## Glutamine--fructose-6-phosphate aminotransferase [isomerizing] 1 (GFPT1), Homo sapiens (entries 1 to 294 of 1178)

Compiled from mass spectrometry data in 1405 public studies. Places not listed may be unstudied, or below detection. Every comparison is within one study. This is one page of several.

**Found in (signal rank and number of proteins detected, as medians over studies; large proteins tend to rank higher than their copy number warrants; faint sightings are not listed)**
HCCLM3 cells | #86 of 5800 (1 study)
NCI-H929 cells | #110 of 8500 (1 study)
naive pluripotent stem cells | #110 of 4300 (1 study)
SW1463 cells | #150 of 8600 (1 study)
K029A cells | #140 of 6600 (1 study)
SNU-C5 cells (Homo sapiens with Escherichia coli) | #180 of 9100 (1 study)
MRC-5 cells (Homo sapiens with Simian adenovirus Y25 with Severe acute respiratory syndrome coronavirus 2) | #140 of 5900 (1 study)
placenta barrier model | #160 of 7000 (1 study)
femoral artery | #120 of 3600 (1 study)
intestinal organoid monolayers (Homo sapiens with microbial community) | #160 of 6300 (1 study)
LS180 cells | #220 of 11000 (1 study)
SNU-C5 cells | #200 of 8000 (1 study)
A-498 cells | #160 of 5300 (2 studies, 120 to 210)
low-grade serous ovarian cancer cells | #130 of 3400 (1 study)
GP2d cells | #180 of 6200 (1 study)
RERF-LC-KJ cells | #140 of 3300 (1 study)
fibroblasts (Homo sapiens with human cytomegalovirus) | #200 of 6600 (1 study)
osteoblasts | #210 of 7100 (1 study)
ABC-1 cells | #150 of 3300 (1 study)
NCI-H1568 cells | #220 of 7200 (1 study)
cartilage chondrocytes | #150 of 3100 (1 study)
colon goblet cells | #220 of 6800 (1 study)
pancreas | #160 of 3600 (6 studies, 150 to 570)
breast milk | #25 of 78 (1 study)
colon mucosa | #180 of 3700 (4 studies, 150 to 310)
Caki-2 cells | #140 of 2100 (2 studies, 110 to 160)
meibomian gland carcinoma cells | #180 of 3800 (1 study)
Caco-2 cells (Homo sapiens with Severe acute respiratory syndrome coronavirus 2) | #220 of 5100 (4 studies, 89 to 390)
HFFF2 cells (Homo sapiens with Human betaherpesvirus 5) | #250 of 6800 (1 study)
1321N1 cells | #320 of 11000 (1 study)
NCM460 cells | #120 of 1300 (1 study)
NT2-D1 cells | #220 of 4800 (1 study)
kidney tubular epithelial cells | #310 of 9200 (1 study)
ACHN cells | #190 of 3400 (1 study)
SaOS-2 cells | #280 of 7000 (1 study)
trophectoderm-like cells | #310 of 8600 (1 study)
Caco-2 cells | #230 of 4500 (7 studies, 140 to 450)
bone marrow stromal stem cells | #210 of 3700 (1 study)
WM239A cells | #300 of 7200 (1 study)
ovarian clear cell carcinoma cells | #280 of 6100 (1 study)
HepAD38 cells | #240 of 4400 (1 study)
TT cells | #320 of 8100 (1 study)
A549-hACE2 cells (Homo sapiens with Severe acute respiratory syndrome coronavirus 2) | #300 of 6700 (1 study)
transplanted colon organoids | #250 of 4700 (1 study)
A549-hACE2 cells | #300 of 6700 (1 study)
cultured adipocytes | #290 of 6000 (1 study)
SW48 cells | #220 of 3400 (1 study)
HFFF-TERT fibroblasts (Homo sapiens with Human betaherpesvirus 5) | #320 of 7000 (2 studies, 230 to 400)
SiHa cells (Homo sapiens with Human papillomavirus type 16) | #240 of 3900 (1 study)
Calu-3 cells (Homo sapiens with Severe acute respiratory syndrome coronavirus 2) | #330 of 7400 (4 studies, 210 to 380)
pancreatic duct-like organoids | #270 of 5200 (2 studies, 240 to 310)
lymphoblastoid cells | #230 of 3600 (2 studies, 180 to 280)
MRC-5 cells | #230 of 3500 (3 studies, 170 to 900)
THP-1 macrophages (Homo sapiens with Vaccinia virus) | #330 of 7200 (1 study)
exocrine pancreas | #300 of 5800 (2 studies, 240 to 360)
SK-MEL-28 cells | #340 of 7000 (2 studies, 300 to 380)
ileal surface epithelium | #140 of 1100 (1 study)
urothelial cells | #360 of 7500 (1 study)
fibroblasts (Homo sapiens with Murine respirovirus) | #360 of 7300 (1 study)
urothelial cells (Homo sapiens with BK polyomavirus) | #370 of 7500 (1 study)
renal proximal tubular epithelial cells (Homo sapiens with BK polyomavirus) | #370 of 7500 (1 study)
lentoid bodies | #400 of 8700 (1 study)
hepatic progenitor cells | #250 of 3400 (1 study)
stem cell-derived cerebral organoids | #320 of 5600 (1 study)
A549 cells (Homo sapiens with Simian adenovirus Y25 with Severe acute respiratory syndrome coronavirus 2) | #350 of 6400 (1 study)
SD-1 cells | #330 of 5700 (1 study)
bronchial epithelial cells (Homo sapiens with Severe acute respiratory syndrome coronavirus 2) | #320 of 5400 (1 study)
CaOV3 cells | #320 of 5000 (1 study)
LS1034 cells | #400 of 7900 (1 study)
COR-L24 cells | #410 of 8500 (1 study)
patient-derived tumoroids | #360 of 6600 (1 study)
HFFF2 cells | #370 of 6700 (1 study)
renal proximal tubular epithelial cells | #390 of 7500 (1 study)
myoblasts (Homo sapiens with Zika virus) | #260 of 3300 (1 study)
pancreatic tumor epithelium | #260 of 3200 (1 study)
SW1710 cells | #230 of 2500 (1 study)
ileum | #270 of 3500 (1 study)
pancreatic ductal adenocarcinoma xenograft (Homo sapiens with Mus musculus) | #240 of 2800 (1 study)
hESC-derived organoids | #390 of 7200 (1 study)
MDA-MB-468 cells | #340 of 5600 (5 studies, 270 to 1000)
LS174T cells | #320 of 4700 (2 studies, 270 to 370)
H441 cells | #410 of 7600 (3 studies, 320 to 700)
ERα-CALUX cells | #320 of 4700 (1 study)
RD cells (Homo sapiens with Enterovirus A71) | #240 of 2600 (1 study)
ECRF24 cells | #270 of 3300 (1 study)
endothelial cells | #310 of 4300 (1 study)
Huh7 cells (Homo sapiens with MERS coronavirus) | #390 of 6900 (1 study)
SGBS preadipocytes | #240 of 2600 (1 study)
cultured cancer cells | #430 of 8300 (1 study)
urothelial tumoroids | #290 of 3800 (1 study)
AsPC-1 cells | #300 of 4000 (3 studies, 280 to 400)
A673 cells | #370 of 5900 (2 studies, 260 to 480)
Hs 578T cells | #360 of 5600 (2 studies, 350 to 380)
colorectal tumor | #310 of 4000 (5 studies, 250 to 750)
OVSAHO cells | #340 of 5000 (1 study)
hepatocyte-like cells | #280 of 3300 (1 study)
liver spheroids | #300 of 3700 (2 studies, 210 to 390)
ACH-3P cells | #250 of 2600 (1 study)
nasal mucosa | #320 of 4000 (1 study)
Tig120 fibroblasts | #300 of 3500 (1 study)
NUGC cells | #240 of 2200 (1 study)
gastric cancer cell lines | #440 of 7500 (1 study)
KURAMOCHI cells | #360 of 5100 (1 study)
bronchial epithelial cells (Homo sapiens with Severe acute respiratory syndrome-related coronavirus) | #380 of 5400 (1 study)
HFFF-TERT fibroblasts | #430 of 6900 (2 studies, 370 to 490)
HFFF-TERT fibroblasts (Homo sapiens with Vaccinia virus) | #430 of 6900 (2 studies, 350 to 510)
UPMM3 cells | #290 of 3200 (1 study)
NCI-H660 cells | #510 of 9500 (1 study)
osteosarcoma cells | #440 of 7100 (1 study)
BJ fibroblasts | #260 of 2500 (1 study)
iPSC-derived cardiac cells | #440 of 6800 (1 study)
trophectoderm stem cells | #290 of 3000 (1 study)
NALM-6 cells | #480 of 8100 (1 study)
choroid plexus organoids | #420 of 6300 (1 study)
iPSC-derived midbrain progenitor cells | #430 of 6700 (1 study)
bronchial epithelial cells | #390 of 5500 (1 study)
coronary artery smooth muscle cells | #320 of 3600 (2 studies, 280 to 360)
mesangial cells | #440 of 6800 (1 study)
IMR-90 cells | #460 of 7500 (1 study)
intestinal epithelial cell monolayers | #400 of 5500 (1 study)
KM12L4a cells | #410 of 5600 (1 study)
dental pulp stem cells | #360 of 4400 (1 study)
ovarian carcinoma | #360 of 4400 (1 study)
HMy2.C1R cells | #490 of 7700 (1 study)
RMG-1 cells | #280 of 2500 (1 study)
Ewing sarcoma xenograft tumors (Homo sapiens with Mus musculus) | #410 of 5600 (1 study)
hTERT RPE-1 cells | #470 of 7100 (3 studies, 410 to 480)
NCI-H838 cells | #310 of 3100 (1 study)
Ewing sarcoma cells | #480 of 7300 (1 study)
TIG-3 cells | #460 of 6700 (1 study)
mammary xenograft tumor (Homo sapiens with Mus musculus) | #510 of 8100 (1 study)
HFF-1 cells (Homo sapiens with Human betaherpesvirus 5) | #400 of 5100 (1 study)
SU.86.86 cells | #500 of 7900 (1 study)
enteroids | #450 of 6300 (1 study)
cultured breast cell line | #470 of 6900 (1 study)
Calu-3 cells | #490 of 7400 (2 studies, 280 to 700)
U-87 MG cells | #410 of 5200 (4 studies, 290 to 1500)
OE19 cells | #330 of 3200 (1 study)
mesenchymal stem cells | #400 of 4800 (4 studies, 220 to 930)
iPSC-derived myoblasts | #440 of 5700 (1 study)
SW1990 cells | #490 of 7000 (1 study)
Huh7 cells (Homo sapiens with Severe acute respiratory syndrome coronavirus 2) | #450 of 5900 (2 studies, 270 to 640)
induced hepatocytes | #450 of 5900 (1 study)
SUIT-2.028 cells | #250 of 1700 (1 study)
colorectal cancer organoids | #400 of 4600 (4 studies, 290 to 630)
H4 cells | #430 of 5100 (1 study)
3D intestinal model (Homo sapiens with Entamoeba histolytica) | #210 of 1200 (1 study)
2102Ep cells | #340 of 3200 (1 study)
jejunal enterocytes | #470 of 6200 (1 study)
Huh7 cells (Homo sapiens with SARS coronavirus) | #490 of 6500 (1 study)
sperm | #350 of 3300 (8 studies, middle half 250 to 580)
RKO cells | #460 of 5600 (8 studies, middle half 380 to 590)
T2 cells | #420 of 4700 (1 study)
right atrial appendage | #380 of 3900 (1 study)
Hep3B2.1-7 cells | #500 of 6600 (1 study)
Panc 10.05 cells | #460 of 5500 (1 study)
UMRC-2 cells | #300 of 2400 (1 study)
jejunal mucosa | #500 of 6400 (1 study)
colorectal adenoma | #450 of 5200 (2 studies, 350 to 550)
trophoblast stem cells | #450 of 5200 (2 studies, 300 to 600)
pancreatic islets | #430 of 4700 (3 studies, 200 to 670)
DLD-1 cells | #410 of 4200 (8 studies, middle half 300 to 470)
H226 cells | #360 of 3100 (1 study)
SKOV3-IP1 cells | #500 of 6300 (1 study)
SW480 and SW620 cells | #390 of 3700 (1 study)
A549 cells (Homo sapiens with Influenza A virus) | #540 of 7100 (4 studies, 320 to 940)
skin fibroblasts | #400 of 3900 (10 studies, middle half 350 to 570)
cancer-associated fibroblasts | #520 of 6700 (2 studies, 400 to 650)
hepatic stellate cells | #510 of 6400 (1 study)
MOLT-16 cells | #370 of 3400 (1 study)
KM12SM cells | #530 of 6700 (1 study)
articular chondrocytes | #410 of 4000 (2 studies, 340 to 490)
bone marrow stromal cells | #350 of 2800 (2 studies, 320 to 370)
WI-38 cells | #330 of 2500 (1 study)
PC-3 cells | #500 of 5800 (10 studies, middle half 400 to 840)
PSN1 cells | #630 of 8900 (1 study)
MEL202 R625G-DEG cells | #590 of 7900 (1 study)
fibroblasts | #510 of 5700 (6 studies, 150 to 1200)
metastatic pancreatic ductal adenocarcinoma tumor | #560 of 7000 (1 study)
limbal epithelial stem cells | #430 of 4100 (1 study)
Ishikawa cells | #500 of 5400 (2 studies, 320 to 670)
UPMM2 cells | #370 of 3000 (1 study)
KM12C cells | #560 of 6800 (1 study)
SeAx cells | #400 of 3500 (1 study)
HepG2 cells | #530 of 5800 (21 studies, middle half 390 to 690)
HLE-B3 cells | #470 of 4600 (1 study)
U2OS cells | #500 of 5200 (18 studies, middle half 360 to 760)
gastric tumor tissue | #270 of 1500 (1 study)
Huh7 cells | #570 of 6500 (14 studies, middle half 510 to 880)
esophagus | #530 of 5800 (3 studies, 370 to 1400)
liver metastasis | #590 of 7000 (1 study)
GAMG cells | #580 of 7000 (2 studies, 550 to 620)
HT-29 cells | #590 of 7100 (6 studies, 220 to 1400)
prostate | #480 of 4700 (2 studies, 340 to 620)
PC-3 and PC-3M cells | #360 of 2600 (1 study)
ovarian tumor | #600 of 7300 (3 studies, 580 to 1600)
H4 neuroglioma cells | #420 of 3500 (1 study)
cancer cell lines | #590 of 6900 (2 studies)
mature monocyte-derived dendritic cells (Homo sapiens with human herpesvirus 1) | #440 of 3800 (1 study)
Huh1 cells | #540 of 5900 (2 studies, 270 to 820)
CFPAC-1 cells | #330 of 2200 (2 studies, 280 to 380)
A549 cells (Homo sapiens with Human adenovirus C serotype 5) | #540 of 5600 (1 study)
KMS-34 cells | #490 of 4700 (1 study)
MCF7 and T47D cells | #620 of 7400 (1 study)
dermal fibroblasts | #530 of 5300 (10 studies, middle half 460 to 810)
BT-20 cells | #560 of 6000 (2 studies, 430 to 690)
PNT1A cells | #520 of 5300 (1 study)
adipocytes | #440 of 3700 (2 studies, 84 to 800)
BJ-5ta cells | #590 of 6400 (1 study)
LM2 cells | #630 of 7400 (1 study)
cartilage | #180 of 620 (1 study)
HCC827 cells | #490 of 4500 (2 studies, 140 to 850)
LM3 cells | #540 of 5300 (1 study)
colon | #490 of 4300 (9 studies, middle half 320 to 660)
N/TERT keratinocytes | #510 of 4700 (1 study)
honeycomb cyst airway | #440 of 3500 (1 study)
ascending colon | #360 of 2300 (1 study)
SK-OV-3 cells | #500 of 4400 (4 studies, 180 to 1100)
lung tumor | #520 of 4700 (5 studies, 250 to 1400)
Patu-T cells | #400 of 2800 (1 study)
prostate tumor orthograft (Homo sapiens with Mus musculus) | #410 of 3000 (1 study)
KARPAS-45 cells | #440 of 3400 (1 study)
colon organoids | #440 of 3300 (3 studies, 210 to 780)
metastatic tumor | #350 of 2100 (1 study)
mature monocyte-derived dendritic cells | #470 of 3800 (1 study)
cholangiocytes | #670 of 7500 (1 study)
HPNE cells | #540 of 4900 (1 study)
A549 cells | #610 of 6200 (31 studies, middle half 470 to 870)
HPAF-II cells | #400 of 2700 (3 studies, 310 to 500)
luminal progenitor cells | #600 of 5800 (1 study)
iPSC-derived retinal pigment epithelium | #680 of 7600 (1 study)
synovial membrane | #650 of 7000 (1 study)
urothelial tumor cells | #480 of 3700 (1 study)
KCNR cells | #740 of 8700 (1 study)
CHME3 cells | #480 of 3800 (1 study)
myoblasts | #410 of 2700 (2 studies, 250 to 570)
prostate tumor xenograft | #310 of 1500 (1 study)
AC16 cells (Homo sapiens with Severe acute respiratory syndrome coronavirus 2) | #520 of 4400 (1 study)
embryonic stem cells | #670 of 7100 (6 studies, 310 to 1300)
MNT-1 cells | #610 of 5800 (2 studies, 580 to 630)
exocrine pancreas parenchyma | #400 of 2500 (1 study)
22Rv1 cells | #570 of 5100 (8 studies, middle half 400 to 750)
induced pluripotent stem cells | #680 of 7000 (20 studies, middle half 490 to 1100)
HPAC cells | #400 of 2400 (3 studies, 380 to 400)
pancreatic stroma | #360 of 2000 (1 study)
MM.1S cells | #610 of 5600 (8 studies, middle half 450 to 830)
WPMY-1 cells | #450 of 3100 (1 study)
MOLT-4 cells | #610 of 5600 (2 studies, 550 to 670)
pancreatic stellate cells | #430 of 2800 (2 studies, 410 to 460)
MKL-1 cells (Homo sapiens with Merkel cell polyomavirus) | #520 of 3900 (1 study)
ocular surface | #330 of 1600 (1 study)
NT2 cells | #650 of 6100 (2 studies, 390 to 920)
triple-negative breast cancer cells | #400 of 2300 (1 study)
SCC13 cells | #560 of 4400 (1 study)
fibroblasts (Homo sapiens with Human betaherpesvirus 5) | #700 of 6900 (1 study)
MDA-MB-231-LM2 cells | #640 of 5600 (1 study)
giant cell tumor of bone cells | #720 of 7000 (1 study)
tear fluid | #440 of 2700 (6 studies, 170 to 630)
jejunal enteroids | #710 of 6700 (1 study)
BT-474 cells | #660 of 5800 (4 studies, 360 to 1100)
JJN-3 cells | #800 of 8400 (1 study)
U1 cells (Homo sapiens with Human immunodeficiency virus 1) | #700 of 6400 (1 study)
3D intestinal model | #280 of 1100 (1 study)
HK-2 cells (Homo sapiens with Severe acute respiratory syndrome coronavirus 2) | #580 of 4300 (1 study)
small intestine epithelium | #260 of 890 (1 study)
podocytes | #450 of 2700 (2 studies, 360 to 550)
Caki-1 cells | #410 of 2200 (3 studies, 250 to 470)
pancreatic tumor | #780 of 7600 (3 studies, 450 to 810)
glioblastoma cells | #710 of 6400 (5 studies, 270 to 2500)
cardiac fibroblasts | #500 of 3200 (2 studies, 330 to 680)
valve interstitial cells | #780 of 7600 (1 study)
testis | #560 of 3900 (2 studies, 440 to 680)
ChiPS4 cells | #560 of 3900 (1 study)
Capan-2 cells | #440 of 2400 (3 studies, 320 to 480)
glioma stem cells | #760 of 7000 (3 studies, 710 to 1200)
liver sinusoidal endothelial cells | #750 of 6800 (1 study)
bone marrow mesenchymal stem cells | #570 of 4000 (3 studies, 320 to 1100)
foreskin fibroblasts | #500 of 3000 (3 studies, 260 to 540)
VCaP cells | #720 of 6300 (2 studies)
IGROV1 cells | #660 of 5200 (1 study)
monocyte-derived mature dendritic cells | #570 of 3900 (1 study)
OVCAR-8 cells | #710 of 6000 (3 studies, 710 to 1200)
JeKo-1 cells | #690 of 5500 (1 study)
A549 cells (Homo sapiens with Influenza B virus) | #680 of 5300 (1 study)
T-ALL cells | #800 of 7500 (1 study)
Ramos cells | #620 of 4500 (5 studies, 430 to 990)
LNCaP AI cells | #760 of 6700 (1 study)
Jurkat cells | #740 of 6300 (16 studies, middle half 500 to 1000)
small airway | #480 of 2600 (1 study)
pancreatic β-like cell spheroids | #460 of 2400 (1 study)
iPSC-derived neuronal cells | #820 of 7600 (1 study)
LNCaP cells | #660 of 5000 (8 studies, middle half 380 to 830)
C1R cells | #440 of 2200 (1 study)
HCT116 cells | #700 of 5600 (30 studies, middle half 540 to 890)